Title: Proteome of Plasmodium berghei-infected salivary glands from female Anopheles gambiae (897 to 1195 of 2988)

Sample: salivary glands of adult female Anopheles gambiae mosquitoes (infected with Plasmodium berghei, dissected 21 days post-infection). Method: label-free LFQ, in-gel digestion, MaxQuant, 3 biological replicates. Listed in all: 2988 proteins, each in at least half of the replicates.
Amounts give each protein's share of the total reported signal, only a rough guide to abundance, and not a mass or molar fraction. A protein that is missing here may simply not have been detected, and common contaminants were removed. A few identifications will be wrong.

- AGAP003212 (unspecified product) [57 ppm]
- AGAP002509 (unspecified product) [57 ppm]
- AGAP002154 (myosin-light-chain kinase) [57 ppm]
- AGAP000615 (unspecified product) [57 ppm]
- AGAP007243 (26S proteasome regulatory subunit T6) [57 ppm]
- AGAP008345 (methionyl aminopeptidase) [57 ppm]
- AGAP009537 (cytochrome c) [57 ppm]
- AGAP000812 (calcium binding protein) [57 ppm]
- AGAP012717 (vesicle transport protein SEC22) [57 ppm]
- AGAP012184 (FK506-binding protein 1) [57 ppm]
- AGAP008113 (unspecified product) [57 ppm]
- AGAP003919 (unspecified product) [57 ppm]
- AGAP005350 (unspecified product) [56 ppm]
- AGAP005291 (unspecified product) [56 ppm]
- AGAP012093 (unspecified product) [56 ppm]
- eIF3-S4 (Eukaryotic translation initiation factor 3 subunit G) [56 ppm]
- AGAP009788 (translocation protein SEC62) [56 ppm]
- AGAP002289 (unspecified product) [56 ppm]
- AGAP003623 (long-chain acyl-CoA synthetase) [56 ppm]
- AGAP009742 (splicing factor, arginine/serine-rich 2) [56 ppm]
- AGAP003331 (Enolase-phosphatase E1) [56 ppm]
- AGAP010558 (ER membrane protein complex subunit 4) [56 ppm]
- AGAP005559 (26S proteasome 26S non-ATPase subunit N10) [56 ppm]
- AGAP001318 (acetyl-CoA C-acetyltransferase) [56 ppm]
- AGAP005376 (unspecified product) [55 ppm]
- AGAP009173 (fructose-1,6-biphosphatase) [55 ppm]
- AGAP005110 (unspecified product) [55 ppm]
- AGAP003352 (Stomatin (EPB72)-like 3) [55 ppm]
- AGAP003074 (mitochondrial dicarboxylate transporter (solute carrier family 25)) [55 ppm]
- AGAP002361 (unspecified product) [55 ppm]
- AGAP009921 (importin subunit beta-1) [55 ppm]
- AGAP005723 (adenine phosphoribosyltransferase) [55 ppm]
- AGAP007051 (Piopio protein) [55 ppm]
- AGAP007870 (Ubiquitin conjugation factor E4 B) [55 ppm]
- AGAP007218 (eukaryotic translation initiation factor 2, subunit 2 beta) [55 ppm]
- AGAP029909 (unspecified product) [55 ppm]
- PBANKA_1320900 (thioredoxin 1, putative) from Plasmodium berghei [55 ppm]
- AGAP005082 (vacuolar protein sorting 13) [54 ppm]
- AGAP003883 (peptidyl-tRNA hydrolase, PTH2 family) [54 ppm]
- AGAP012537 (unspecified product) [54 ppm]
- AGAP003792 (phosphatidylinositol glycan, class B) [54 ppm]
- AGAP001713 (stearoyl-CoA desaturase (delta-9 desaturase)) [54 ppm]
- AGAP006952 (tRNA threonylcarbamoyladenosine biosynthesis protein KAE1) [54 ppm]
- AGAP000698 (unspecified product) [54 ppm]
- PBANKA_1423300 (DNA/RNA-binding protein Alba 1, putative) from Plasmodium berghei [54 ppm]
- AGAP028624 (unspecified product) [54 ppm]
- AGAP001369 (unspecified product) [54 ppm]
- PBANKA_0823400 (phosphoglycerate kinase, putative) from Plasmodium berghei [53 ppm]
- PBANKA_0402600 (inner membrane complex protein 1a) from Plasmodium berghei [53 ppm]
- AGAP007871 (mitochondrial import receptor subunit TOM40) [53 ppm]
- AGAP010293 (mitochondrial glutamate carrier 1) [53 ppm]
- AGAP012248 (ubiquitin carboxyl-terminal hydrolase 5/13) [53 ppm]
- AGAP007810 (DNA-directed RNA polymerase II subunit RPB1) [53 ppm]
- AGAP011352 (glucosamine--fructose-6-phosphate aminotransferase (isomerizing)) [53 ppm]
- PBANKA_1441100 (haloacid dehalogenase-like hydrolase, putative) from Plasmodium berghei [53 ppm]
- AGAP010214 (unspecified product) [52 ppm]
- AGAP003647 (unspecified product) [52 ppm]
- AGAP005003 (melanotransferrin) [52 ppm]
- AGAP007891 (Methionyl-tRNA synthetase) [52 ppm]
- AGAP007611 (unspecified product) [52 ppm]
- AGAP006228 (carboxylesterase) [52 ppm]
- AGAP006430 (C-type lectin (CTL) - galactose binding) [52 ppm]
- AGAP000102 (alpha-1,6-mannosyltransferase) [52 ppm]
- AGAP003165 (Succinate-semialdehyde dehydrogenase I) [52 ppm]
- AGAP003167 (NAD(P) transhydrogenase) [52 ppm]
- AGAP003228 (histone acetyltransferase type B subunit 2) [52 ppm]
- AGAP011472 (Leucine-rich repeat-containing protein 47) [52 ppm]
- AGAP004603 (ATP-binding cassette transporter (ABC transporter) family G member 4) [52 ppm]
- AGAP008842 (aquaporin) [52 ppm]
- AGAP006339 (unspecified product) [51 ppm]
- AGAP028148 (unspecified product) [51 ppm]
- AGAP001321 (unspecified product) [51 ppm]
- Dox-A2 (Probable 26S proteasome non-ATPase regulatory subunit 3) [51 ppm]
- AGAP002414 (carboxypeptidase D) [51 ppm]
- AGAP003337 (unspecified product) [51 ppm]
- AGAP010755 (protein mago nashi) [51 ppm]
- AGAP005904 (guanine nucleotide-binding protein G(i) subunit alpha) [51 ppm]
- AGAP002061 (26S proteasome 26S non-ATPase subunit N7) [51 ppm]
- PBANKA_0938400 (endoplasmic reticulum-resident calcium binding protein, putative) from Plasmodium berghei [51 ppm]
- AGAP001023 (myofilin variant B) [50 ppm]
- AGAP009831 (unspecified product) [50 ppm]
- AGAP003344 (translation machinery-associated protein 20) [50 ppm]
- AGAP009835 (ATP-binding cassette transporter (ABC transporter) family C member 14) [50 ppm]
- AGAP029629 (unspecified product) [50 ppm]
- AGAP001630 (Triosephosphate isomerase) [50 ppm]
- AGAP003476 (protein BCP1) [50 ppm]
- AGAP004484 (CDGSH iron sulfur domain-containing protein 2 homolog) [50 ppm]
- AGAP009944 (Retinal dehydrogenase 2) [50 ppm]
- AGAP012148 (mitogen-activated protein kinase) [50 ppm]
- AGAP003372 (Haloacid dehalogenase-like hydrolase domain-containing protein 1A) [50 ppm]
- AGAP002534 (dihydropteridine reductase) [50 ppm]
- AGAP001791 (unspecified product) [49 ppm]
- AGAP007603 (unspecified product) [49 ppm]
- AGAP005221 (ribosomal RNA methyltransferase Nop2) [49 ppm]
- AGAP002363 (unspecified product) [49 ppm]
- AGAP006103 (unspecified product) [49 ppm]
- AGAP011634 (Fumarylacetoacetate hydrolase domain containing 2A) [49 ppm]
- AGAP005306 (calcium/calmodulin-dependent protein kinase I) [49 ppm]
- AGAP003030 (Pyruvate dehydrogenase E1 component subunit alpha) [49 ppm]
- AGAP012281 (Eukaryotic translation initiation factor 3 subunit M) [49 ppm]
- PBANKA_1459500 (myosin A-tail interacting protein) from Plasmodium berghei [49 ppm]
- AGAP008046 (Protein kinase C and casein kinase substrate in neurons 2 protein) [49 ppm]
- AGAP000307 (Integrin alpha-PS1) [48 ppm]
- PBANKA_0932200 (peptidyl-prolyl cis-trans isomerase, putative) from Plasmodium berghei [48 ppm]
- AGAP003615 (toll-interacting protein) [48 ppm]
- AGAP000044 (thioredoxin domain-containing protein) [48 ppm]
- AGAP028705 (unspecified product) [48 ppm]
- AGAP012379 (unspecified product) [48 ppm]
- AGAP003848 (acyl-CoA thioesterase 9.1) [48 ppm]
- AGAP004236 (unspecified product) [48 ppm]
- AGAP004723 (chromobox protein homolog 1) [48 ppm]
- AGAP002127 (alpha-centractin) [48 ppm]
- AGAP004459 (ubiquitin-like 1-activating enzyme E1 A) [48 ppm]
- AGAP004485 (unspecified product) [47 ppm]
- AGAP009278 (phosphorylase kinase alpha/beta subunit) [47 ppm]
- AGAP012188 (ubiquinol-cytochrome c reductase subunit 7) [47 ppm]
- AGAP010698 (U3 small nucleolar RNA-associated protein 5) [47 ppm]
- AGAP002390 (unspecified product) [47 ppm]
- AGAP006616 (Presequence protease, mitochondrial) [47 ppm]
- AGAP003179 (unspecified product) [47 ppm]
- AGAP001380 (translation initiation factor 6) [47 ppm]
- PBANKA_1113000 (purine nucleoside phosphorylase, putative) from Plasmodium berghei [47 ppm]
- PBANKA_1234200 (40S ribosomal protein S24, putative) from Plasmodium berghei [47 ppm]
- AGAP008364 (thioester-containing protein 15) [47 ppm]
- AGAP008252 (Protein of unknown function DUF255) [47 ppm]
- PBANKA_0712200 (BEM46-like protein, putative) from Plasmodium berghei [47 ppm]
- AGAP003581 (D-xylulose reductase A) [47 ppm]
- AGAP006226 (unspecified product) [46 ppm]
- AGAP004812 (unspecified product) [46 ppm]
- PBANKA_0918000 (60S acidic ribosomal protein P0, putative) from Plasmodium berghei [46 ppm]
- AGAP012010 (unspecified product) [46 ppm]
- AGAP001229 (dynein light chain Tctex-type 1) [46 ppm]
- AGAP005402 (coiled-coil domain-containing protein 58) [46 ppm]
- AGAP002182 (ATP-binding cassette transporter (ABC transporter) family E member 1) [46 ppm]
- AGAP006660 (Isocitrate dehydrogenase) [46 ppm]
- AGAP000392 (synaptobrevin homolog YKT6) [46 ppm]
- AGAP000463 (unspecified product) [46 ppm]
- AGAP006104 (mitochondrial carnitine/acylcarnitine carrier protein) [46 ppm]
- AGAP000053 (Mannose-6-phosphate isomerase) [46 ppm]
- AGAP004750 (Translation initiation factor 4G) [46 ppm]
- AGAP011118 (focal adhesion kinase 1) [46 ppm]
- PBANKA_0603200 (eukaryotic translation initiation factor 5A, putative) from Plasmodium berghei [46 ppm]
- AGAP003424 (catenin alpha) [46 ppm]
- AGAP029572 (AP-1 complex subunit gamma) [45 ppm]
- AGAP000403 (unspecified product) [45 ppm]
- PBANKA_1013100 (60S ribosomal protein L14, putative) from Plasmodium berghei [45 ppm]
- AGAP002379 (unspecified product) [45 ppm]
- AGAP029814 (SUN domain-containing protein) [45 ppm]
- AGAP006280 (nuclear pore complex protein Nup210) [45 ppm]
- AGAP000733 (UV excision repair protein RAD23) [45 ppm]
- PBANKA_1451200 (p25-alpha family protein, putative) from Plasmodium berghei [45 ppm]
- AGAP000947 (glutathione S-transferase unclassified 1) [45 ppm]
- AGAP002284 (peptide alpha-N-acetyltransferase) [45 ppm]
- AGAP004715 (Pyruvate dehydrogenase phosphatase regulatory subunit, mitochondrial) [45 ppm]
- AGAP011423 (20S proteasome subunit beta 2) [45 ppm]
- AGAP010234 (microsomal triglyceride transfer protein large subunit) [45 ppm]
- AGAP009621 (alpha-N-acetylgalactosaminidase) [45 ppm]
- AGAP009839 (Phosphatase 1 regulatory subunit 7) [45 ppm]
- AGAP011172 (cystathionine gamma-lyase) [45 ppm]
- AGAP005856 (nodal modulator 2) [45 ppm]
- AGAP029897 (unspecified product) [45 ppm]
- AGAP005062 (cleavage and polyadenylation specificity factor subunit 6/7) [45 ppm]
- arm (Armadillo segment polarity protein) [45 ppm]
- AGAP006935 (unspecified product) [45 ppm]
- AGAP000275 (epidermal retinal dehydrogenase) [45 ppm]
- PBANKA_1126200 (protein DJ-1, putative) from Plasmodium berghei [44 ppm]
- AGAP002047 (atlastin) [44 ppm]
- AGAP007172 (translation initiation factor 4E) [44 ppm]
- AGAP006141 (Capping protein (actin filament) muscle Z-line, alpha 1) [44 ppm]
- PBANKA_1018600 (60S ribosomal protein L21, putative) from Plasmodium berghei [44 ppm]
- AGAP001476 (Innexin inx2) [44 ppm]
- AGAP003092 (Ras-related C3 botulinum toxin substrate 1 precursor) [44 ppm]
- AGAP010451 (Lon-like ATP-dependent protease) [44 ppm]
- AGAP009498 (solute carrier family 17 (anion/sugar transporter), member 5) [44 ppm]
- AGAP008092 (GDP-L-fucose synthase) [44 ppm]
- AGAP003028 (Ras-related protein Rab-35) [44 ppm]
- Cbp80 (Nuclear cap-binding protein subunit 1) [44 ppm]
- AGAP010386 (Translocating chain-associated membrane protein 2) [44 ppm]
- AGAP007919 (unspecified product) [44 ppm]
- AGAP010278 (dihydrofolate reductase) [44 ppm]
- AGAP010007 (coiled-coil domain-containing protein 47) [43 ppm]
- AGAP008190 (Gliotactin) [43 ppm]
- AGAP007299 (unspecified product) [43 ppm]
- AGAP009811 [43 ppm]
- PBANKA_0941800 (histone H2B, putative) from Plasmodium berghei [43 ppm]
- AGAP005535 (26S proteasome 26S non-ATPase subunit N5) [43 ppm]
- AGAP001685 (nuclear pore complex protein Nup107) [43 ppm]
- AGAP004877 (paramyosin) [43 ppm]
- AGAP001686 (U6 snRNA-associated Sm-like protein LSm1) [43 ppm]
- AGAP028491 (aquaporin) [43 ppm]
- AGAP007381 (unspecified product) [43 ppm]
- AGAP012249 (ATP-binding cassette transporter (ABC transporter) family F member 2) [43 ppm]
- AGAP013758 (xanthine dehydrogenase) [43 ppm]
- PBANKA_0619200 (secreted ookinete protein, putative) from Plasmodium berghei [43 ppm]
- AGAP011464 (unspecified product) [43 ppm]
- AGAP012289 (unspecified product) [43 ppm]
- AGAP010564 (pur-alpha) [43 ppm]
- AGAP004340 (unspecified product) [43 ppm]
- AGAP002358 (ADP,ATP carrier protein 2) [43 ppm, found in 2 of 3]
- AGAP008906 (Brefeldin A-inhibited guanine nucleotide-exchange protein) [43 ppm]
- PBANKA_1030300 (nuclear transport factor 2, putative) from Plasmodium berghei [43 ppm]
- PBANKA_1238800 (karyopherin beta, putative) from Plasmodium berghei [42 ppm]
- AGAP003405 (adenylosuccinate synthase) [42 ppm]
- AGAP006762 (diacylglycerol kinase (ATP dependent)) [42 ppm]
- PBANKA_0718800 (small GTP-binding protein sar1, putative) from Plasmodium berghei [42 ppm]
- AGAP003315 (tryptophanyl-tRNA synthetase) [42 ppm]
- AGAP007029 (glucosyl/glucuronosyl transferases) [42 ppm]
- AGAP011300 (NADH-cytochrome b5 reductase) [42 ppm]
- AGAP005729 (cyclin-dependent kinase 14) [42 ppm]
- AGAP012424 (insulin receptor) [42 ppm]
- AGAP003154 (Transcription elongation factor B polypeptide 2) [42 ppm]
- AGAP012154 (solute carrier family 15 member 1) [42 ppm]
- AGAP010138 (uncharacterized protein yjbQ) [42 ppm]
- AGAP029469 (Non-specific serine/threonine protein kinase) [42 ppm]
- PBANKA_1006300 (perforin-like protein 1) from Plasmodium berghei [42 ppm]
- AGAP004535 (exportin 7) [42 ppm]
- AGAP028559 (unspecified product) [41 ppm]
- AGAP003088 (unspecified product) [41 ppm]
- PBANKA_1117700 (malate dehydrogenase, putative) from Plasmodium berghei [41 ppm]
- AGAP010875 (Ras-related protein Rab-18) [41 ppm]
- AGAP008637 (autophagy related gene) [41 ppm]
- AGAP000954 (phosphoribosyl pyrophosphate synthetase-associated protein 2) [41 ppm]
- AGAP010233 (integrin beta 1) [41 ppm]
- AGAP001446 (AMP-activated protein kinase, gamma regulatory subunit) [41 ppm]
- AGAP011174 (26S proteasome regulatory subunit T1) [41 ppm]
- AGAP002982 (E3 SUMO-protein ligase RanBP2) [41 ppm]
- PBANKA_1456100 (40S ribosomal protein S17, putative) from Plasmodium berghei [41 ppm]
- PBANKA_0906400 (60S ribosomal protein L35ae, putative) from Plasmodium berghei [41 ppm]
- AGAP002549 (nicalin homolog) [41 ppm]
- PBANKA_0402700 (inner membrane complex protein 1e) from Plasmodium berghei [41 ppm]
- AGAP007113 (1-acyl-sn-glycerol-3-phosphate acyltransferase gamma) [41 ppm]
- PBANKA_0928100 (phosphoglycerate mutase, putative) from Plasmodium berghei [41 ppm]
- AGAP011357 (All-trans/9-cis/11-cis) [41 ppm]
- AGAP001754 (nucleoprotein TPR) [41 ppm]
- AGAP007163 (3,5-cyclic-nucleotide phosphodiesterase) [41 ppm]
- AGAP009528 (unspecified product) [40 ppm]
- AGAP013478 (glyoxylate/hydroxypyruvate reductase) [40 ppm]
- AGAP007018 (unspecified product) [40 ppm]
- PBANKA_0602700 (nucleosome assembly protein, putative) from Plasmodium berghei [40 ppm]
- AGAP013423 (salivary gland protein 9) [40 ppm]
- Arc-p34 (Probable actin-related protein 2/3 complex subunit 2) [40 ppm]
- AGAP007362 (SH3 domain-binding glutamic acid-rich-like protein 3) [40 ppm]
- AGAP007999 (Nuclear pore complex protein Nup155) [40 ppm]
- AGAP009929 (exportin-1) [40 ppm]
- AGAP004532 (3-ketoacyl-CoA reductase) [40 ppm]
- AGAP009439 (membrane protein GNA1220) [40 ppm]
- AGAP003584 (L-iditol 2-dehydrogenase) [40 ppm]
- AGAP004632 (INVERT_DEFENSINS domain-containing protein) [40 ppm]
- AGAP004247 (glutathione peroxidase 1) [40 ppm]
- AGAP010188 (stress-induced-phosphoprotein 1) [40 ppm]
- AGAP001721 (translocon-associated protein subunit alpha) [40 ppm]
- AGAP009908 (39S ribosomal protein L13, mitochondrial) [40 ppm]
- AGAP001700 (translational activator GCN1) [39 ppm]
- AGAP006890 (ADP-ribosylation factor 3) [39 ppm]
- AGAP011374 (AP-1 complex subunit mu) [39 ppm]
- AGAP000023 (unspecified product) [39 ppm]
- AGAP010801 (phosphatidylinositol 4-kinase) [39 ppm]
- AGAP010712 (scavenger mRNA-decapping enzyme DcpS) [39 ppm]
- AGAP008684 (juvenile hormone epoxide hydrolase 1) [39 ppm]
- AGAP002161 (RAC serine/threonine-protein kinase) [39 ppm]
- AGAP001501 (Regucalcin protein) [39 ppm]
- AGAP006171 (protein phosphatase) [39 ppm]
- PBANKA_0941500 (40S ribosomal protein S4, putative) from Plasmodium berghei [39 ppm]
- AGAP009159 (AMP dependent ligase) [38 ppm]
- AGAP011353 (phosphomannomutase) [38 ppm]
- PBANKA_1422700 (superoxide dismutase) from Plasmodium berghei [38 ppm]
- AGAP002939 (solute carrier family 25 (mitochondrial 2-oxodicarboxylate transporter)) [38 ppm]
- AGAP000376 (Transferrin) [38 ppm]
- AGAP004992 (microsomal prostaglandin-E synthase 2) [38 ppm]
- PBANKA_1204400 (DNA/RNA-binding protein Alba 3, putative) from Plasmodium berghei [38 ppm]
- AGAP000662 (forkhead box protein K) [38 ppm]
- AGAP005652 (ATP-dependent RNA helicase DDX5/DBP2) [38 ppm]
- AGAP009823 (unspecified product) [38 ppm]
- AGAP007737 (unspecified product) [38 ppm]
- AGAP000320 (dynein intermediate chain, cytosolic) [38 ppm]
- AGAP003808 (pickel) [38 ppm]
- AGAP009522 (unspecified product) [38 ppm]
- AGAP011158 (Kynurenine--oxoglutarate transaminase 3 isoform 1) [38 ppm]
- AGAP029131 (unspecified product) [38 ppm]
- AGAP009972 (MON2 homolog) [37 ppm]
- AGAP007790 (Sodium/potassium-transporting ATPase subunit beta) [37 ppm]
- AGAP004708 (arginyl-tRNA synthetase) [37 ppm]
- AGAP029522 (unspecified product) [37 ppm]
- AGAP009970 (Cullin-associated NEDD8-dissociated protein 1) [37 ppm]
- AGAP011203 (eukaryotic translation initiation factor) [37 ppm]
- mt:ND1 (NADH-ubiquinone oxidoreductase chain 1) [37 ppm, found in 2 of 3]
- AGAP002748 (protein kinase C) [37 ppm]
- AGAP001037 (Xaa-Pro aminopeptidase) [37 ppm]
- AGAP001792 (unspecified product) [37 ppm]
- AGAP004870 (tripeptidyl-peptidase II) [37 ppm]
- AGAP002739 (unspecified product) [37 ppm]
- UIS2 (Serine/threonine-protein phosphatase UIS2) from Plasmodium berghei [37 ppm]
- AGAP006373 (unspecified product) [37 ppm]
- AGAP002653 (phenylalanyl-tRNA synthetase alpha chain) [36 ppm]
- AGAP000891 (phosphatidylinositide phosphatase SAC1) [36 ppm]
- AGAP001569 (myosin alkali light chain 1) [36 ppm]
- AGAP008003 (WD repeat domain 7) [36 ppm]
- PBANKA_0930300 (GTP-binding nuclear protein RAN/TC4, putative) from Plasmodium berghei [36 ppm]
- AGAP001995 (26S proteasome alpha 2 subunit) [36 ppm]